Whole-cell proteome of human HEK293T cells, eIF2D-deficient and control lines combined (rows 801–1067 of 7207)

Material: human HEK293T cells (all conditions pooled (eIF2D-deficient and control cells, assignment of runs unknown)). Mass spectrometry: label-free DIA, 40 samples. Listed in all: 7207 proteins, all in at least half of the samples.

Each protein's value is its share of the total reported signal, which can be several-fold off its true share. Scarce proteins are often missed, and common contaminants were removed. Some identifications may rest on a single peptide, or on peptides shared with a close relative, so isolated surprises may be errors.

Vinculin (VCL) [P18206]: 0.019%; Puromycin-sensitive aminopeptidase-like protein (NPEPPSL1/NPEPPS) [A6NEC2]: 0.019%; Histidine--tRNA ligase, cytoplasmic (HARS1) [P12081]: 0.019%; ATP-dependent RNA helicase DDX50 (DDX50/DDX21) [Q9BQ39]: 0.019%; Proteasome subunit alpha type-6 (PSMA6) [P60900]: 0.019%; DAZ-associated protein 1 (DAZAP1) [Q96EP5]: 0.019%; Creatine kinase M-type (CKM/CKB) [P06732]: 0.019%; Cytochrome b-c1 complex subunit 7 (UQCRB) [P14927]: 0.019%; V-type proton ATPase subunit d 1 (ATP6V0D1) [P61421]: 0.019%; KH domain-containing, RNA-binding, signal transduction-associated protein 1 (KHDRBS1) [Q07666]: 0.019%.
DnaJ homolog subfamily C member 8 (DNAJC8) [O75937]: 0.019%; 26S proteasome non-ATPase regulatory subunit 11 (PSMD11) [O00231]: 0.019%; Holocytochrome c-type synthase (HCCS) [P53701]: 0.019%; Signal peptidase complex subunit 2 (SPCS2) [Q15005]: 0.019%; SWI/SNF-related matrix-associated actin-dependent regulator of chromatin subfamily B member 1 (SMARCB1) [Q12824]: 0.019%; Cancer-related nucleoside-triphosphatase (NTPCR) [Q9BSD7]: 0.019%; Large ribosomal subunit protein bL21m (MRPL21) [Q7Z2W9]: 0.019%; Ribonucleoside-diphosphate reductase large subunit (RRM1) [P23921]: 0.019%; Chromobox protein homolog 3 (CBX3) [Q13185]: 0.019%; Valine--tRNA ligase (VARS1) [P26640]: 0.019%.
Heterogeneous nuclear ribonucleoprotein U-like protein 2 (HNRNPUL2) [Q1KMD3]: 0.019%; Mediator of RNA polymerase II transcription subunit 24 (MED24) [O75448]: 0.019%; Translin (TSN) [Q15631]: 0.019%; Dolichyl-diphosphooligosaccharide--protein glycosyltransferase subunit 2 (RPN2) [P04844]: 0.019%; Aminopeptidase B (RNPEP) [Q9H4A4]: 0.019%; Aldo-keto reductase family 1 member B1 (AKR1B1) [P15121]: 0.019%; Transportin-2 (TNPO2/TNPO1) [O14787]: 0.019%; Cell division cycle 5-like protein (CDC5L) [Q99459]: 0.019%; Spectrin alpha chain, non-erythrocytic 1 (SPTAN1) [Q13813]: 0.019%; Casein kinase II subunit alpha (CSNK2A1) [P68400]: 0.019%.
F-actin-capping protein subunit alpha-1 (CAPZA1) [P52907]: 0.019%; High mobility group nucleosome-binding domain-containing protein 5 (HMGN5) [P82970]: 0.019%; Small glutamine-rich tetratricopeptide repeat-containing protein alpha (SGTA) [O43765]: 0.018%; Sorcin (SRI) [P30626]: 0.018%; NADH dehydrogenase [ubiquinone] 1 beta subcomplex subunit 8, mitochondrial (NDUFB8) [O95169]: 0.018%; Clustered mitochondria protein homolog (CLUH) [O75153]: 0.018%; Histone H2A type 2-C (H2AC20/H2AC18) [Q16777]: 0.018%; Double-stranded RNA-specific adenosine deaminase (ADAR) [P55265]: 0.018%; Transmembrane protein 70, mitochondrial (TMEM70) [Q9BUB7]: 0.018%; Ras-related protein Rab-14 (RAB14) [P61106]: 0.018%.
NAD(P)H-hydrate epimerase (NAXE) [Q8NCW5]: 0.018%; Small ribosomal subunit protein uS19 (RPS15) [P62841]: 0.018%; Exosome complex exonuclease RRP44 (DIS3) [Q9Y2L1]: 0.018%; Sterol carrier protein 2 (SCP2) [P22307]: 0.018%; Bis(monoacylglycero)phosphate synthase CLN5 (CLN5) [O75503]: 0.018%; Exosome RNA helicase MTR4 (MTREX) [P42285]: 0.018%; Actin-related protein 2/3 complex subunit 5-like protein (ARPC5L) [Q9BPX5]: 0.018%; DNA mismatch repair protein Msh6 (MSH6) [P52701]: 0.018%; Serine/arginine-rich splicing factor 5 (SRSF5) [Q13243]: 0.018%; Calcium homeostasis endoplasmic reticulum protein (CHERP) [Q8IWX8]: 0.018%.
UBX domain-containing protein 1 (UBXN1) [Q04323]: 0.018%; ATP-dependent RNA helicase DHX30 (DHX30) [Q7L2E3]: 0.018%; Proteasome subunit alpha type-3 (PSMA3) [P25788]: 0.018%; Regulation of nuclear pre-mRNA domain-containing protein 1A (RPRD1A) [Q96P16]: 0.018%; MKI67 FHA domain-interacting nucleolar phosphoprotein (NIFK) [Q9BYG3]: 0.018%; Splicing factor 1 (SF1) [Q15637]: 0.018%; Cytochrome b5 type B (CYB5B) [O43169]: 0.018%; Apoptotic chromatin condensation inducer in the nucleus (ACIN1) [Q9UKV3]: 0.018%; Histone PARylation factor 1 (HPF1) [Q9NWY4]: 0.018%; Importin-4 (IPO4) [Q8TEX9]: 0.018%.
Vacuolar protein sorting-associated protein 4B (VPS4B/FIGNL1/VPS4A) [O75351]: 0.018%; Small ribosomal subunit protein mS23 (MRPS23) [Q9Y3D9]: 0.018%; Small nuclear ribonucleoprotein-associated proteins B and B' (SNRPB) [P14678]: 0.018%; Monofunctional C1-tetrahydrofolate synthase, mitochondrial (MTHFD1L) [Q6UB35]: 0.018%; Probable rRNA-processing protein EBP2 (EBNA1BP2) [Q99848]: 0.018%; DnaJ homolog subfamily C member 10 (DNAJC10) [Q8IXB1]: 0.018%; Heat shock factor-binding protein 1 (HSBP1) [O75506]: 0.018%; Bystin (BYSL) [Q13895]: 0.018%; DnaJ homolog subfamily C member 7 (DNAJC7) [Q99615]: 0.018%; Mitochondrial import inner membrane translocase subunit TIM44 (TIMM44) [O43615]: 0.018%.
Protein TFG (TFG) [Q92734]: 0.018%; Structural maintenance of chromosomes protein 4 (SMC4) [Q9NTJ3]: 0.018%; Ribosomal RNA processing protein 1 homolog B (RRP1B) [Q14684]: 0.018%; Cleavage and polyadenylation specificity factor subunit 3 (CPSF3) [Q9UKF6]: 0.018%; Coatomer subunit beta' (COPB2) [P35606]: 0.018%; Ubiquitin-conjugating enzyme E2 L3 (UBE2L3) [P68036]: 0.017%; NFU1 iron-sulfur cluster scaffold homolog, mitochondrial (NFU1) [Q9UMS0]: 0.017%; Probable ATP-dependent RNA helicase DDX56 (DDX56) [Q9NY93]: 0.017%; Retinol dehydrogenase 11 (RDH11) [Q8TC12]: 0.017%; Poly(U)-binding-splicing factor PUF60 (PUF60) [Q9UHX1]: 0.017%.
Glutaredoxin-3 (GLRX3) [O76003]: 0.017%; Signal recognition particle receptor subunit beta (SRPRB) [Q9Y5M8]: 0.017%; Cell division control protein 45 homolog (CDC45) [O75419]: 0.017%; RANBP2-like and GRIP domain-containing protein 8 (RGPD8/RANBP2/RGPD5) [O14715]: 0.017%; Aconitate hydratase, mitochondrial (ACO2) [Q99798]: 0.017%; Deoxyuridine 5'-triphosphate nucleotidohydrolase, mitochondrial (DUT) [P33316]: 0.017%; Small ribosomal subunit protein eS27 (RPS27) [P42677]: 0.017%; ATP synthase F(0) complex subunit f, mitochondrial (ATP5MF) [P56134]: 0.017%; 17S U2 SnRNP complex component HTATSF1 (HTATSF1) [O43719]: 0.017%; Derlin-1 (DERL1) [Q9BUN8]: 0.017%.
2',5'-phosphodiesterase 12 (PDE12) [Q6L8Q7]: 0.017%; MARCKS-related protein (MARCKSL1) [P49006]: 0.017%; Signal peptidase complex subunit 3 (SPCS3) [P61009]: 0.017%; Sodium/potassium-transporting ATPase subunit beta-3 (ATP1B3) [P54709]: 0.017%; Calcium-binding protein 39-like (CAB39L) [Q9H9S4]: 0.017%, seen in 36 of 40; Phosphatidylinositol-3-phosphatase SAC1 (SACM1L) [Q9NTJ5]: 0.017%; Aspartate--tRNA ligase, cytoplasmic (DARS1) [P14868]: 0.017%; Microtubule-associated protein RP/EB family member 1 (MAPRE1) [Q15691]: 0.017%; NADPH--cytochrome P450 reductase (POR) [P16435]: 0.017%; pre-rRNA 2'-O-ribose RNA methyltransferase FTSJ3 (FTSJ3) [Q8IY81]: 0.017%.
PC4 and SFRS1-interacting protein (PSIP1) [O75475]: 0.017%; U3 small nucleolar ribonucleoprotein protein IMP3 (IMP3) [Q9NV31]: 0.017%; NADH dehydrogenase [ubiquinone] 1 alpha subcomplex assembly factor 2 (NDUFAF2) [Q8N183]: 0.017%; Mitochondrial proton/calcium exchanger protein (LETM1) [O95202]: 0.017%; Glycine cleavage system H protein, mitochondrial (GCSH) [P23434]: 0.017%; Programmed cell death protein 2-like (PDCD2L) [Q9BRP1]: 0.017%; Adenylate kinase 4, mitochondrial (AK4) [P27144]: 0.017%; Aspartate--tRNA ligase, mitochondrial (DARS2) [Q6PI48]: 0.017%; Platelet-activating factor acetylhydrolase IB subunit beta (PAFAH1B1) [P43034]: 0.017%; Enhancer of mRNA-decapping protein 4 (EDC4) [Q6P2E9]: 0.017%.
Protein PRRC2C (PRRC2C) [Q9Y520]: 0.017%; Pre-mRNA-processing factor 40 homolog A (PRPF40A) [O75400]: 0.017%; Surfeit locus protein 4 (SURF4) [O15260]: 0.017%; Probable ATP-dependent RNA helicase DDX46 (DDX46) [Q7L014]: 0.017%; Angiomotin (AMOT) [Q4VCS5]: 0.017%; Leucine-rich repeat-containing protein 40 (LRRC40) [Q9H9A6]: 0.017%; Mitochondrial import inner membrane translocase subunit Tim23 (TIMM23) [O14925]: 0.017%; Mitochondrial import receptor subunit TOM34 (TOMM34) [Q15785]: 0.017%; Eukaryotic translation initiation factor 5 (EIF5) [P55010]: 0.017%; Nucleoporin Nup43 (NUP43) [Q8NFH3]: 0.017%.
Haloacid dehalogenase-like hydrolase domain-containing 5 (HDHD5) [Q9BXW7]: 0.017%; ATP-binding cassette sub-family F member 2 (ABCF2) [Q9UG63]: 0.017%; Glucose-6-phosphate 1-dehydrogenase (G6PD) [P11413]: 0.017%; Proteasome subunit beta type-4 (PSMB4) [P28070]: 0.017%; Destrin (DSTN) [P60981]: 0.017%; Protein PBDC1 (PBDC1) [Q9BVG4]: 0.016%; Cytochrome c oxidase subunit 2 (MT-CO2) [P00403]: 0.016%; Alpha-actinin-1 (ACTN1/ACTN2) [P12814]: 0.016%; Adipose-secreted signaling protein (ADISSP) [Q9GZN8]: 0.016%; CCAAT/enhancer-binding protein zeta (CEBPZ) [Q03701]: 0.016%.
ATPase family AAA domain-containing protein 3A (ATAD3A) [Q9NVI7]: 0.016%; Ras-related protein Rab-5C (RAB5C) [P51148]: 0.016%; Methionine adenosyltransferase 2 subunit beta (MAT2B) [Q9NZL9]: 0.016%; Transcription and mRNA export factor ENY2 (ENY2) [Q9NPA8]: 0.016%; COP9 signalosome complex subunit 2 (COPS2) [P61201]: 0.016%; SWI/SNF complex subunit SMARCC2 (SMARCC2/SMARCC1) [Q8TAQ2]: 0.016%; Cytoskeleton-associated protein 5 (CKAP5) [Q14008]: 0.016%; V-type proton ATPase catalytic subunit A (ATP6V1A) [P38606]: 0.016%; C-terminal-binding protein 2 (CTBP2) [P56545]: 0.016%; S-phase kinase-associated protein 1 (SKP1) [P63208]: 0.016%.
ATP synthase F(0) complex subunit g, mitochondrial (ATP5MG) [O75964]: 0.016%; Electrogenic aspartate/glutamate antiporter SLC25A13, mitochondrial (SLC25A13) [Q9UJS0]: 0.016%; NSFL1 cofactor p47 (NSFL1C) [Q9UNZ2]: 0.016%; Ubiquitin domain-containing protein UBFD1 (UBFD1) [O14562]: 0.016%; Mitochondrial-processing peptidase subunit alpha (PMPCA) [Q10713]: 0.016%; UDP-N-acetylglucosamine--peptide N-acetylglucosaminyltransferase 110 kDa subunit (OGT) [O15294]: 0.016%; ADP-ribosylation factor 6 (ARF6) [P62330]: 0.016%; DNA-directed RNA polymerases I and III subunit RPAC1 (POLR1C) [O15160]: 0.016%; Serine/threonine-protein kinase VRK1 (VRK1) [Q99986]: 0.016%; 26S proteasome non-ATPase regulatory subunit 1 (PSMD1) [Q99460]: 0.016%.
Phospholipid hydroperoxide glutathione peroxidase GPX4 (GPX4) [P36969]: 0.016%; Peptidyl-prolyl cis-trans isomerase FKBP10 (FKBP10) [Q96AY3]: 0.016%; Periodic tryptophan protein 2 homolog (PWP2) [Q15269]: 0.016%; Probable ATP-dependent RNA helicase DDX27 (DDX27) [Q96GQ7]: 0.016%; Dynactin subunit 2 (DCTN2) [Q13561]: 0.016%; Alanine--tRNA ligase, cytoplasmic (AARS1) [P49588]: 0.016%; Polymerase delta-interacting protein 2 (POLDIP2) [Q9Y2S7]: 0.016%; Serine/threonine-protein phosphatase 2B catalytic subunit beta isoform (PPP3CB/PPP3CC/PPP3CA) [P16298]: 0.016%; Large ribosomal subunit protein mL39 (MRPL39) [Q9NYK5]: 0.016%; Reticulocalbin-1 (RCN1) [Q15293]: 0.016%.
Vacuolar protein sorting-associated protein 4A (VPS4A) [Q9UN37]: 0.016%; Jupiter microtubule associated homolog 2 (JPT2) [Q9H910]: 0.016%; Methylcrotonoyl-CoA carboxylase beta chain, mitochondrial (MCCC2) [Q9HCC0]: 0.016%; Tyrosine-protein kinase BAZ1B (BAZ1B) [Q9UIG0]: 0.016%; GTPase-activating protein and VPS9 domain-containing protein 1 (GAPVD1) [Q14C86]: 0.016%; NAD(P) transhydrogenase, mitochondrial (NNT) [Q13423]: 0.016%; SWI/SNF complex subunit SMARCC1 (SMARCC1) [Q92922]: 0.016%; Transmembrane protein 43 (TMEM43) [Q9BTV4]: 0.016%; eIF5-mimic protein 1 (BZW2) [Q9Y6E2]: 0.016%; Crk-like protein (CRKL) [P46109]: 0.016%.
Dolichyl-diphosphooligosaccharide--protein glycosyltransferase subunit DAD1 (DAD1) [P61803]: 0.016%; U3 small nucleolar RNA-associated protein 14 homolog A (UTP14A) [Q9BVJ6]: 0.016%; Sestrin-2 (SESN2) [P58004]: 0.016%; Eukaryotic peptide chain release factor GTP-binding subunit ERF3A (GSPT1) [P15170]: 0.016%; Spectrin beta chain, non-erythrocytic 1 (SPTBN1) [Q01082]: 0.016%; Replication factor C subunit 5 (RFC5) [P40937]: 0.016%; ATP synthase F(1) complex subunit gamma, mitochondrial (ATP5F1C) [P36542]: 0.016%; Probable ATP-dependent RNA helicase DDX23 (DDX23) [Q9BUQ8]: 0.016%; WD repeat-containing protein 18 (WDR18) [Q9BV38]: 0.016%; Synaptophysin-like protein 1 (SYPL1) [Q16563]: 0.016%.
Putative RNA-binding protein Luc7-like 1 (LUC7L) [Q9NQ29]: 0.016%; Large ribosomal subunit protein mL37 (MRPL37) [Q9BZE1]: 0.016%; Ubiquitin carboxyl-terminal hydrolase isozyme L5 (UCHL5) [Q9Y5K5]: 0.016%; Tumor protein D54 (TPD52L2) [O43399]: 0.016%; Alcohol dehydrogenase class-3 (ADH5) [P11766]: 0.016%; NADH dehydrogenase [ubiquinone] iron-sulfur protein 8, mitochondrial (NDUFS8) [O00217]: 0.016%; Eukaryotic translation initiation factor 1A, X-chromosomal (EIF1AX) [P47813]: 0.016%; Far upstream element-binding protein 3 (FUBP3) [Q96I24]: 0.016%; Purine nucleoside phosphorylase (PNP) [P00491]: 0.016%; PHD finger protein 12 (PHF12) [Q96QT6]: 0.016%.
Drebrin (DBN1) [Q16643]: 0.016%; Glutaredoxin-related protein 5, mitochondrial (GLRX5) [Q86SX6]: 0.016%; Aminoacyl tRNA synthase complex-interacting multifunctional protein 2 (AIMP2) [Q13155]: 0.016%; Ubiquitin-like domain-containing CTD phosphatase 1 (UBLCP1) [Q8WVY7]: 0.016%; Protein RRP5 homolog (PDCD11) [Q14690]: 0.015%; Growth hormone-inducible transmembrane protein (GHITM) [Q9H3K2]: 0.015%; Paraneoplastic antigen-like protein 8A (PNMA8A) [Q86V59]: 0.015%; Protein ERGIC-53 (LMAN1) [P49257]: 0.015%; Transformer-2 protein homolog alpha (TRA2A) [Q13595]: 0.015%; Guanine nucleotide-binding protein-like 3 (GNL3) [Q9BVP2]: 0.015%.
Large ribosomal subunit protein uL22m (MRPL22) [Q9NWU5]: 0.015%; Putative heat shock protein HSP 90-beta 4 (HSP90AB4P) [Q58FF6]: 0.015%; Peptidyl-prolyl cis-trans isomerase FKBP2 (FKBP2) [P26885]: 0.015%; Signal recognition particle subunit SRP54 (SRP54) [P61011]: 0.015%; Myosin light chain 6B (MYL6B/MYL6) [P14649]: 0.015%; Cytochrome c oxidase assembly factor 7 (COA7) [Q96BR5]: 0.015%; Prefoldin subunit 3 (VBP1) [P61758]: 0.015%; ERO1-like protein alpha (ERO1A) [Q96HE7]: 0.015%; Nuclear mitotic apparatus protein 1 (NUMA1) [Q14980]: 0.015%; Lipopolysaccharide-responsive and beige-like anchor protein (LRBA) [P50851]: 0.015%.
26S proteasome non-ATPase regulatory subunit 2 (PSMD2) [Q13200]: 0.015%; Fatty acid-binding protein 5 (FABP5) [Q01469]: 0.015%; Midasin (MDN1) [Q9NU22]: 0.015%; Secretory carrier-associated membrane protein 3 (SCAMP3) [O14828]: 0.015%; Protein enabled homolog (ENAH) [Q8N8S7]: 0.015%; Vesicle transport protein SEC20 (BNIP1) [Q12981]: 0.015%; Nuclear pore complex protein Nup155 (NUP155) [O75694]: 0.015%; Paladin (PALD1) [Q9ULE6]: 0.015%; Erlin-1 (ERLIN1/ERLIN2) [O75477]: 0.015%; Large proline-rich protein BAG6 (BAG6) [P46379]: 0.015%.
Na(+)/H(+) exchange regulatory cofactor NHE-RF1 (NHERF1) [O14745]: 0.015%; Ragulator complex protein LAMTOR1 (LAMTOR1) [Q6IAA8]: 0.015%; Isochorismatase domain-containing protein 1 (ISOC1) [Q96CN7]: 0.015%; NADH dehydrogenase [ubiquinone] 1 alpha subcomplex assembly factor 3 (NDUFAF3) [Q9BU61]: 0.015%; Ribosomal RNA small subunit methyltransferase NEP1 (EMG1) [Q92979]: 0.015%; Small ribosomal subunit protein mS27 (MRPS27) [Q92552]: 0.015%; Isocitrate dehydrogenase [NADP], mitochondrial (IDH2) [P48735]: 0.015%; TAR DNA-binding protein 43 (TARDBP) [Q13148]: 0.015%; Aldehyde dehydrogenase, mitochondrial (ALDH2) [P05091]: 0.015%; Small subunit processome component 20 homolog (UTP20) [O75691]: 0.015%.
Alpha-aminoadipic semialdehyde dehydrogenase (ALDH7A1) [P49419]: 0.015%; Prenylcysteine oxidase 1 (PCYOX1) [Q9UHG3]: 0.015%; Fatty acid CoA ligase Acsl3 (ACSL3) [O95573]: 0.015%; N-alpha-acetyltransferase 10 (NAA10) [P41227]: 0.015%; U4/U6.U5 tri-snRNP-associated protein 1 (SART1) [O43290]: 0.015%; Nucleosome-remodeling factor subunit BPTF (BPTF) [Q12830]: 0.015%; Dephospho-CoA kinase domain-containing protein (DCAKD) [Q8WVC6]: 0.015%; Nucleosome assembly protein 1-like 4 (NAP1L4) [Q99733]: 0.015%; UMP-CMP kinase (CMPK1) [P30085]: 0.015%; mRNA turnover protein 4 homolog (MRTO4) [Q9UKD2]: 0.015%.
Misshapen-like kinase 1 (MINK1) [Q8N4C8]: 0.015%; Vesicle-associated membrane protein-associated protein A (VAPA) [Q9P0L0]: 0.015%; Ataxin-10 (ATXN10) [Q9UBB4]: 0.015%; 7-dehydrocholesterol reductase (DHCR7) [Q9UBM7]: 0.015%; Polyglutamine-binding protein 1 (PQBP1) [O60828]: 0.014%; GRB10-interacting GYF protein 2 (GIGYF2) [Q6Y7W6]: 0.014%; Adenylosuccinate lyase (ADSL) [P30566]: 0.014%; RNA 3'-terminal phosphate cyclase-like protein (RCL1) [Q9Y2P8]: 0.014%; RNA-binding protein FXR1 (FXR1/FXR2/FMR1) [P51114]: 0.014%; Cytochrome b-c1 complex subunit Rieske, mitochondrial (UQCRFS1) [P47985]: 0.014%.
Alpha-centractin (ACTR1A) [P61163]: 0.014%; Epoxide hydrolase 1 (EPHX1) [P07099]: 0.014%; Glutamate-rich WD repeat-containing protein 1 (GRWD1) [Q9BQ67]: 0.014%; Actin-related protein 2/3 complex subunit 5 (ARPC5) [O15511]: 0.014%; Protein-L-isoaspartate(D-aspartate) O-methyltransferase (PCMT1) [P22061]: 0.014%; Regulation of nuclear pre-mRNA domain-containing protein 1B (RPRD1B) [Q9NQG5]: 0.014%; THO complex subunit 2 (THOC2) [Q8NI27]: 0.014%; Deoxynucleoside triphosphate triphosphohydrolase SAMHD1 (SAMHD1) [Q9Y3Z3]: 0.014%; Large ribosomal subunit protein mL41 (MRPL41) [Q8IXM3]: 0.014%; Nuclear pore complex protein Nup88 (NUP88) [Q99567]: 0.014%.
Nucleoplasmin-3 (NPM3) [O75607]: 0.014%; WD repeat-containing protein 3 (WDR3) [Q9UNX4]: 0.014%; Tetratricopeptide repeat protein 1 (TTC1) [Q99614]: 0.014%; U3 small nucleolar RNA-associated protein 18 homolog (UTP18) [Q9Y5J1]: 0.014%; Nucleolar protein 11 (NOL11) [Q9H8H0]: 0.014%; Mitochondrial-processing peptidase subunit beta (PMPCB) [O75439]: 0.014%; Procollagen-lysine,2-oxoglutarate 5-dioxygenase 1 (PLOD1) [Q02809]: 0.014%.